Hydrogen-peroxide-induced senescence versus untreated NIH 3T3 mouse fibroblasts

NIH 3T3 mouse fibroblasts were exposed to 200 µM hydrogen peroxide for 2 h and then kept in normal medium for 72 h. This oxidative insult drives cells into stress-induced senescence, a lasting arrest of division in which cells enlarge and remodel their cytoskeleton and focal adhesions. Whole-cell lysates were compared with those of untreated cells by label-free mass spectrometry.

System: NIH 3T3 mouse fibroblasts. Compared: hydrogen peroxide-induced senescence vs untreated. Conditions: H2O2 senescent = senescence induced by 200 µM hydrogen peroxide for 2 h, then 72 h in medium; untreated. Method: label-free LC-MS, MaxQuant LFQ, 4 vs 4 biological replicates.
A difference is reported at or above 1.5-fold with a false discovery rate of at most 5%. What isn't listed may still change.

Of 986 proteins tested, 7 were higher and 2 lower in “H2O2 senescent” than in “untreated”.

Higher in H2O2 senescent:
- Col6a3 – Collagen, type VI, alpha 3 | 5.5×, 4/4 agree
- AW551984 – von Willebrand factor A domain-containing protein 5A | 5.5×, 4/4 agree
- Pcx – Pyruvate carboxylase | 3.9×, 4/4 agree
- Gaa – Lysosomal alpha-glucosidase | 3.3×, 4/4 agree
- Stat3 – Signal transducer and activator of transcription 3 | 2.8×, 4/4 agree
- H2-L – H-2 class I histocompatibility antigen, L-D alpha chain | 2.2×, 3/3 agree

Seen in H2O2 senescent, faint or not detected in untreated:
- Ptgr3 – Prostaglandin reductase-3 | 4/4 replicates

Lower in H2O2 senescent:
- Rsl1d1 – Ribosomal L1 domain-containing protein 1 | 2.5×, 4/4 agree
- Hmgcs1 – Hydroxymethylglutaryl-CoA synthase, cytoplasmic | 2.1×, 4/4 agree

Proteins higher after hydrogen peroxide include MHC class I heavy chain, STAT3, lysosomal alpha-glucosidase and collagen VI alpha-3, in keeping with the inflammatory signalling, lysosomal expansion and matrix secretion typical of senescent cells. Lower proteins include the cholesterol-synthesis enzyme HMG-CoA synthase 1 and the nucleolar protein Rsl1d1, consistent with reduced growth and ribosome biogenesis. The cells were sampled only 72 h after the oxidative pulse, so the population may be a mix of fully and partially senescent cells.